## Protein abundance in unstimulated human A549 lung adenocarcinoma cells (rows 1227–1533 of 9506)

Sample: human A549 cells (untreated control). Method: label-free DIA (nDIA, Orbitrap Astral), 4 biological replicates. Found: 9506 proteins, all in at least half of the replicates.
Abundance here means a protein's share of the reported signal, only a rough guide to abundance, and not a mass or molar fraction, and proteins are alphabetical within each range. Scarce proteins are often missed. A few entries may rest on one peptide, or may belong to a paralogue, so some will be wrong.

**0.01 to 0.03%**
Gene	Protein id	Protein name
ABCE1	P61221	ATP-binding cassette sub-family E member 1
ABCF2	Q9UG63	ATP-binding cassette sub-family F member 2
ACACA	Q13085	Acetyl-CoA carboxylase 1
ACADM	P11310	Medium-chain specific acyl-CoA dehydrogenase, mitochondrial
ACIN1	Q9UKV3	Apoptotic chromatin condensation inducer in the nucleus
ACO1	P21399	Cytoplasmic aconitate hydratase
ACO2	Q99798	Aconitate hydratase, mitochondrial
ACOT1	Q86TX2	Acyl-coenzyme A thioesterase 1
ACTL6A	O96019	Actin-like protein 6A
ACTR3B	Q9P1U1	Actin-related protein 3B
ADAR	P55265	Double-stranded RNA-specific adenosine deaminase
ADISSP	Q9GZN8	Adipose-secreted signaling protein
ALCAM	Q13740	CD166 antigen
AP1M1	Q9BXS5	AP-1 complex subunit mu-1
AP2M1	Q96CW1	AP-2 complex subunit mu
AP2S1	P53680	AP-2 complex subunit sigma
ARFIP1	P53367	Arfaptin-1
ARPP19	P56211	cAMP-regulated phosphoprotein 19
ATL3	Q6DD88	Atlastin-3
ATP2B1	P20020	Plasma membrane calcium-transporting ATPase 1
ATP5MJ	P56378	ATP synthase F(0) complex subunit j, mitochondrial
ATP6V1A	P38606	V-type proton ATPase catalytic subunit A
ATP6V1B2	P21281	V-type proton ATPase subunit B, brain isoform
ATP6V1G1	O75348	V-type proton ATPase subunit G 1
ATXN2L	Q8WWM7	Ataxin-2-like protein
BAG2	O95816	BAG family molecular chaperone regulator 2
BAG3	O95817	BAG family molecular chaperone regulator 3
BAX	Q07812	Apoptosis regulator BAX
BAZ1B	Q9UIG0	Tyrosine-protein kinase BAZ1B
BOP1	Q14137	Ribosome biogenesis protein BOP1
BRIX1	Q8TDN6	Ribosome biogenesis protein BRX1 homolog
BYSL	Q13895	Bystin
CAB39	Q9Y376	Calcium-binding protein 39
CAND2	O75155	Cullin-associated NEDD8-dissociated protein 2
CAPG	P40121	Macrophage-capping protein
CCAR1	Q8IX12	Cell division cycle and apoptosis regulator protein 1
CCDC47	Q96A33	PAT complex subunit CCDC47
CD9	P21926	CD9 antigen
CEPT1	Q9Y6K0	Choline/ethanolaminephosphotransferase 1
CFL2	Q9Y281	Cofilin-2
CHD4	Q14839	Chromodomain-helicase-DNA-binding protein 4
CHLSN	Q9BRJ6	Protein cholesin
CHMP4A	Q9BY43	Charged multivesicular body protein 4a
CHMP4B	Q9H444	Charged multivesicular body protein 4b
CIAPIN1	Q6FI81	Anamorsin
CISD2	Q8N5K1	CDGSH iron-sulfur domain-containing protein 2
CKAP5	Q14008	Cytoskeleton-associated protein 5
CLINT1	Q14677	Clathrin interactor 1
CLTB	P09497	Clathrin light chain B
CLUH	O75153	Clustered mitochondria protein homolog
CNN3	Q15417	Calponin-3
CNP	P09543	2',3'-cyclic-nucleotide 3'-phosphodiesterase
CNPY2	Q9Y2B0	Protein canopy homolog 2
COL6A3	P12111	Collagen alpha-3(VI) chain
COLGALT1	Q8NBJ5	Procollagen galactosyltransferase 1
COMT	P21964	Catechol O-methyltransferase
COPG2	Q9UBF2	Coatomer subunit gamma-2
COPS6	Q7L5N1	COP9 signalosome complex subunit 6
COPS8	Q99627	COP9 signalosome complex subunit 8
CPPED1	Q9BRF8	Serine/threonine-protein phosphatase CPPED1
CPSF3	Q9UKF6	Cleavage and polyadenylation specificity factor subunit 3
CSNK2B	P67870	Casein kinase II subunit beta
CSTF2T	Q9H0L4	Cleavage stimulation factor subunit 2 tau variant
CTPS2	Q9NRF8	CTP synthase 2
CTSA	P10619	Lysosomal protective protein
CTSK	P43235	Cathepsin K
CUL4A	Q13619	Cullin-4A
CYFIP2	Q96F07	Cytoplasmic FMR1-interacting protein 2
DAP3	P51398	Small ribosomal subunit protein mS29
DARS2	Q6PI48	Aspartate--tRNA ligase, mitochondrial
DDB2	Q92466	DNA damage-binding protein 2
DDX19A	Q9NUU7	ATP-dependent RNA helicase DDX19A
DDX23	Q9BUQ8	Probable ATP-dependent RNA helicase DDX23
DDX46	Q7L014	Probable ATP-dependent RNA helicase DDX46
DERL1	Q9BUN8	Derlin-1
DHCR24	Q15392	Delta(24)-sterol reductase
DHFR2	Q86XF0	Dihydrofolate reductase 2, mitochondrial
DHRS7	Q9Y394	Dehydrogenase/reductase SDR family member 7
DIABLO	Q9NR28	Diablo IAP-binding mitochondrial protein
DIAPH1	O60610	Protein diaphanous homolog 1
DIS3	Q9Y2L1	Exosome complex exonuclease RRP44
DNAJA3	Q96EY1	DnaJ homolog subfamily A member 3, mitochondrial
DNAJB11	Q9UBS4	DnaJ homolog subfamily B member 11
DNAJC8	O75937	DnaJ homolog subfamily C member 8
DPP3	Q9NY33	Dipeptidyl peptidase 3
DRG1	Q9Y295	Developmentally-regulated GTP-binding protein 1
DYNC1LI1	Q9Y6G9	Cytoplasmic dynein 1 light intermediate chain 1
DYNLL2	Q96FJ2	Dynein light chain 2, cytoplasmic
ECI1	P42126	Enoyl-CoA delta isomerase 1, mitochondrial
EHD4	Q9H223	EH domain-containing protein 4
EIF2A	Q9BY44	Eukaryotic translation initiation factor 2A
EIF2AK2	P19525	Interferon-induced, double-stranded RNA-activated protein kinase
EIF2B1	Q14232	Translation initiation factor eIF2B subunit alpha
EIF4E	P06730	Eukaryotic translation initiation factor 4E
ELAC2	Q9BQ52	Zinc phosphodiesterase ELAC protein 2
ELP3	Q9H9T3	Elongator complex protein 3
EMC2	Q15006	ER membrane protein complex subunit 2
EMG1	Q92979	Ribosomal RNA small subunit methyltransferase NEP1
ENAH	Q8N8S7	Protein enabled homolog
EPB41L2	O43491	Band 4.1-like protein 2
ERP44	Q9BS26	Endoplasmic reticulum resident protein 44
ESYT2	A0FGR8	Extended synaptotagmin-2
EXOSC3	Q9NQT5	Exosome complex component RRP40
FADS2	O95864	Acyl-CoA 6-desaturase
FAF2	Q96CS3	FAS-associated factor 2
FAH	P16930	Fumarylacetoacetase
FAM3C	Q92520	Protein FAM3C
FAM98A	Q8NCA5	Protein FAM98A
FER1L4	A9Z1Z3	Fer-1-like protein 4
FKBP10	Q96AY3	Peptidyl-prolyl cis-trans isomerase FKBP10
FKBP9	O95302	Peptidyl-prolyl cis-trans isomerase FKBP9
FLII	Q13045	Protein flightless-1 homolog
FLOT2	Q14254	Flotillin-2
FTSJ3	Q8IY81	pre-rRNA 2'-O-ribose RNA methyltransferase FTSJ3
FUBP3	Q96I24	Far upstream element-binding protein 3
GALNT2	Q10471	Polypeptide N-acetylgalactosaminyltransferase 2
GDI1	P31150	Rab GDP dissociation inhibitor alpha
GFM1	Q96RP9	Elongation factor G, mitochondrial
GFPT1	Q06210	Glutamine--fructose-6-phosphate aminotransferase [isomerizing] 1
GGCT	O75223	Gamma-glutamylcyclotransferase
GGH	Q92820	Gamma-glutamyl hydrolase
GMPR	P36959	GMP reductase 1
GNAI3	P08754	Guanine nucleotide-binding protein G(i) subunit alpha-3
GPR179	Q6PRD1	Probable G-protein coupled receptor 179
GPS1	Q13098	COP9 signalosome complex subunit 1
GRB2	P62993	Growth factor receptor-bound protein 2
GSDME	O60443	Gasdermin-E
GSPT2	Q8IYD1	Eukaryotic peptide chain release factor GTP-binding subunit ERF3B
GSS	P48637	Glutathione synthetase
GSTK1	Q9Y2Q3	Glutathione S-transferase kappa 1
HGS	O14964	Hepatocyte growth factor-regulated tyrosine kinase substrate
HINT2	Q9BX68	Adenosine 5'-monophosphoramidase HINT2
HK1	P19367	Hexokinase-1
HLA-A	P04439	HLA class I histocompatibility antigen, A alpha chain
HMGN1	P05114	Non-histone chromosomal protein HMG-14
HMOX1	P09601	Heme oxygenase 1
HNRNPUL2	Q1KMD3	Heterogeneous nuclear ribonucleoprotein U-like protein 2
HPCAL1	P37235	Hippocalcin-like protein 1
HSPA4L	O95757	Heat shock 70 kDa protein 4L
HSPBP1	Q9NZL4	Hsp70-binding protein 1
HUWE1	Q7Z6Z7	E3 ubiquitin-protein ligase HUWE1
IDH3B	O43837	Isocitrate dehydrogenase [NAD] subunit beta, mitochondrial
IK	Q13123	Protein Red
IKBIP	Q70UQ0	Inhibitor of nuclear factor kappa-B kinase-interacting protein
IL18	Q14116	Interleukin-18
JUP	P14923	Junction plakoglobin
KLC2	Q9H0B6	Kinesin light chain 2
KRR1	Q13601	KRR1 small subunit processome component homolog
KTN1	Q86UP2	Kinectin
LETM1	O95202	Mitochondrial proton/calcium exchanger protein
LGALS3	P17931	Galectin-3
LMAN1	P49257	Protein ERGIC-53
LONP1	P36776	Lon protease homolog, mitochondrial
LRRC40	Q9H9A6	Leucine-rich repeat-containing protein 40
LUC7L	Q9NQ29	Putative RNA-binding protein Luc7-like 1
MAD2L1	Q13257	Mitotic spindle assembly checkpoint protein MAD2A
MAIP1	Q8WWC4	m-AAA protease-interacting protein 1, mitochondrial
MAPK1	P28482	Mitogen-activated protein kinase 1
MAPK1IP1L	Q8NDC0	MAPK-interacting and spindle-stabilizing protein-like
MLEC	Q14165	Malectin
MOGS	Q13724	Mannosyl-oligosaccharide glucosidase
MRE11	P49959	Double-strand break repair protein MRE11
MRPL11	Q9Y3B7	Large ribosomal subunit protein uL11m
MRPL19	P49406	Large ribosomal subunit protein bL19m
MRPL22	Q9NWU5	Large ribosomal subunit protein uL22m
MRPL34	Q9BQ48	Large ribosomal subunit protein bL34m
MRPL45	Q9BRJ2	Large ribosomal subunit protein mL45
MRPS2	Q9Y399	Small ribosomal subunit protein uS2m
MRPS7	Q9Y2R9	Small ribosomal subunit protein uS7m
MSI2	Q96DH6	RNA-binding protein Musashi homolog 2
MTDH	Q86UE4	Protein LYRIC
MTHFD1L	Q6UB35	Monofunctional C1-tetrahydrofolate synthase, mitochondrial
N4BP1	O75113	NEDD4-binding protein 1
NAA15	Q9BXJ9	N-alpha-acetyltransferase 15, NatA auxiliary subunit
NAXE	Q8NCW5	NAD(P)H-hydrate epimerase
NCBP1	Q09161	Nuclear cap-binding protein subunit 1
NCKAP1	Q9Y2A7	Nck-associated protein 1
NCSTN	Q92542	Nicastrin
NDRG3	Q9UGV2	Protein NDRG3
NDUFA10	O95299	NADH dehydrogenase [ubiquinone] 1 alpha subcomplex subunit 10, mitochondrial
NDUFC2	O95298	NADH dehydrogenase [ubiquinone] 1 subunit C2
NDUFS2	O75306	NADH dehydrogenase [ubiquinone] iron-sulfur protein 2, mitochondrial
NDUFS3	O75489	NADH dehydrogenase [ubiquinone] iron-sulfur protein 3, mitochondrial
NDUFV1	P49821	NADH dehydrogenase [ubiquinone] flavoprotein 1, mitochondrial
NIPSNAP1	Q9BPW8	Protein NipSnap homolog 1
NOC2L	Q9Y3T9	Nucleolar complex protein 2 homolog
NOMO2	Q5JPE7	BOS complex subunit NOMO2
NRAS	P01111	GTPase NRas
NRDC	O43847	Nardilysin
NSDHL	Q15738	Sterol-4-alpha-carboxylate 3-dehydrogenase, decarboxylating
NSF	P46459	Vesicle-fusing ATPase
NSUN2	Q08J23	RNA cytosine C(5)-methyltransferase NSUN2
NUMA1	Q14980	Nuclear mitotic apparatus protein 1
NUP155	O75694	Nuclear pore complex protein Nup155
NUP205	Q92621	Nuclear pore complex protein Nup205
NUP214	P35658	Nuclear pore complex protein Nup214
OCIAD1	Q9NX40	OCIA domain-containing protein 1
PAIP1	Q9H074	Polyadenylate-binding protein-interacting protein 1
PAK1	Q13153	Serine/threonine-protein kinase PAK 1
PCK2	Q16822	Phosphoenolpyruvate carboxykinase [GTP], mitochondrial
PES1	O00541	Pescadillo homolog
PGM1	P36871	Phosphoglucomutase-1
PI4KA	P42356	Phosphatidylinositol 4-kinase alpha
PIN1	Q13526	Peptidyl-prolyl cis-trans isomerase NIMA-interacting 1
PIR	O00625	Pirin
PLD3	Q8IV08	5'-3' exonuclease PLD3
POLDIP3	Q9BY77	Polymerase delta-interacting protein 3
POLR2L	P62875	DNA-directed RNA polymerases I, II, and III subunit RPABC5
PPID	Q08752	Peptidyl-prolyl cis-trans isomerase D
PPIH	O43447	Peptidyl-prolyl cis-trans isomerase H
PPP1R12A	O14974	Protein phosphatase 1 regulatory subunit 12A
PPP3CA	Q08209	Protein phosphatase 3 catalytic subunit alpha
PPT1	P50897	Palmitoyl-protein thioesterase 1
PQBP1	O60828	Polyglutamine-binding protein 1
PRKAR1A	P10644	cAMP-dependent protein kinase type I-alpha regulatory subunit
PRKAR2A	P13861	cAMP-dependent protein kinase type II-alpha regulatory subunit
PROCR	Q9UNN8	Endothelial protein C receptor
PRPF4	O43172	U4/U6 small nuclear ribonucleoprotein Prp4
PRPF40A	O75400	Pre-mRNA-processing factor 40 homolog A
PRPS1	P60891	Ribose-phosphate pyrophosphokinase 1
PRRC2C	Q9Y520	Protein PRRC2C
PRXL2A	Q9BRX8	Peroxiredoxin-like 2A
PSIP1	O75475	PC4 and SFRS1-interacting protein
PSMG1	O95456	Proteasome assembly chaperone 1
PTBP2	Q9UKA9	Polypyrimidine tract-binding protein 2
PTPN1	P18031	Tyrosine-protein phosphatase non-receptor type 1
PTRH2	Q9Y3E5	Peptidyl-tRNA hydrolase 2, mitochondrial
PYCR1	P32322	Pyrroline-5-carboxylate reductase 1, mitochondrial
QKI	Q96PU8	KH domain-containing RNA-binding protein QKI
RAB21	Q9UL25	Ras-related protein Rab-21
RAB3D	O95716	Ras-related protein Rab-3D
RAD50	Q92878	DNA repair protein RAD50
RALA	P11233	Ras-related protein Ral-A
RBM25	P49756	RNA-binding protein 25
RBM42	Q9BTD8	RNA-binding protein 42
RO60	P10155	RNA-binding protein RO60
RPF2	Q9H7B2	Ribosome production factor 2 homolog
RRM2	P31350	Ribonucleoside-diphosphate reductase subunit M2
SBDS	Q9Y3A5	Ribosome maturation protein SBDS
SCD	O00767	Stearoyl-CoA desaturase
SEC11A	P67812	Signal peptidase complex catalytic subunit SEC11A
SEC22B	O75396	Vesicle-trafficking protein SEC22b
SEC23A	Q15436	Protein transport protein Sec23A
SEC23IP	Q9Y6Y8	SEC23-interacting protein
SEC24C	P53992	Protein transport protein Sec24C
SEC61A2	Q9H9S3	Protein transport protein Sec61 subunit alpha isoform 2
SEPTIN10	Q9P0V9	Septin-10
SH3GL2	Q99962	Endophilin-A1
SIX5	Q8N196	Homeobox protein SIX5
SLC25A10	Q9UBX3	Mitochondrial dicarboxylate carrier
SLC35B2	Q8TB61	Adenosine 3'-phospho 5'-phosphosulfate transporter 1
SLTM	Q9NWH9	SAFB-like transcription modulator
SMARCA5	O60264	SWI/SNF-related matrix-associated actin-dependent regulator of chromatin subfamily A member 5
SMC1A	Q14683	Structural maintenance of chromosomes protein 1A
SMC1B	Q8NDV3	Structural maintenance of chromosomes protein 1B
SNAP91	O60641	Clathrin coat assembly protein AP180
SNRNP40	Q96DI7	U5 small nuclear ribonucleoprotein 40 kDa protein
SNRPGP15	A8MWD9	Putative small nuclear ribonucleoprotein G-like protein 15
SNX5	Q9Y5X3	Sorting nexin-5
SOD2	P04179	Superoxide dismutase [Mn], mitochondrial
SORD	Q00796	Sorbitol dehydrogenase
SPTBN2	O15020	Spectrin beta chain, non-erythrocytic 2
SRSF11	Q05519	Serine/arginine-rich splicing factor 11
SRXN1	Q9BYN0	Sulfiredoxin-1
STK24	Q9Y6E0	Serine/threonine-protein kinase 24
STOM	P27105	Stomatin
STT3B	Q8TCJ2	Dolichyl-diphosphooligosaccharide--protein glycosyltransferase subunit STT3B
STX7	O15400	Syntaxin-7
SYPL1	Q16563	Synaptophysin-like protein 1
TBCE	Q15813	Tubulin-specific chaperone E
TBL1XR1	Q9BZK7	F-box-like/WD repeat-containing protein TBL1XR1
TBL3	Q12788	Transducin beta-like protein 3
TCEA1	P23193	Transcription elongation factor A protein 1
TJP1	Q07157	Tight junction protein 1
TM9SF2	Q99805	Transmembrane 9 superfamily member 2
TMED7	Q9Y3B3	Transmembrane emp24 domain-containing protein 7
TMEM97	Q5BJF2	Sigma intracellular receptor 2
TMX3	Q96JJ7	Protein disulfide-isomerase TMX3
TNPO3	Q9Y5L0	Transportin-3
TOMM70	O94826	Mitochondrial import receptor subunit TOM70
TOR1AIP1	Q5JTV8	Torsin-1A-interacting protein 1
TRAM1	Q15629	Translocating chain-associated membrane protein 1
TRAPPC3	O43617	Trafficking protein particle complex subunit 3
TRIM16	O95361	Tripartite motif-containing protein 16
TRMT10C	Q7L0Y3	tRNA methyltransferase 10 homolog C
TTC1	Q99614	Tetratricopeptide repeat protein 1
UBAP2L	Q14157	Ubiquitin-associated protein 2-like
UBQLN4	Q9NRR5	Ubiquilin-4
UBR4	Q5T4S7	E3 ubiquitin-protein ligase UBR4
UBTF	P17480	Nucleolar transcription factor 1
UBXN1	Q04323	UBX domain-containing protein 1
UCHL3	P15374	Ubiquitin carboxyl-terminal hydrolase isozyme L3
UFD1	Q92890	Ubiquitin recognition factor in ER-associated degradation protein 1
UFL1	O94874	E3 UFM1-protein ligase 1
UNC45A	Q9H3U1	Protein unc-45 homolog A
UQCRB	P14927	Cytochrome b-c1 complex subunit 7
UQCRFS1	P47985	Cytochrome b-c1 complex subunit Rieske, mitochondrial
UQCRQ	O14949	Cytochrome b-c1 complex subunit 8
USP39	Q53GS9	Ubiquitin carboxyl-terminal hydrolase 39
VPS29	Q9UBQ0	Vacuolar protein sorting-associated protein 29
WBP11	Q9Y2W2	WW domain-binding protein 11
XPNPEP1	Q9NQW7	Xaa-Pro aminopeptidase 1
XPO5	Q9HAV4	Exportin-5
XRCC1	P18887	DNA repair protein XRCC1
ZC3H15	Q8WU90	Zinc finger CCCH domain-containing protein 15
ZC3HAV1	Q7Z2W4	Zinc finger CCCH-type antiviral protein 1
ZNF207	O43670	BUB3-interacting and GLEBS motif-containing protein ZNF207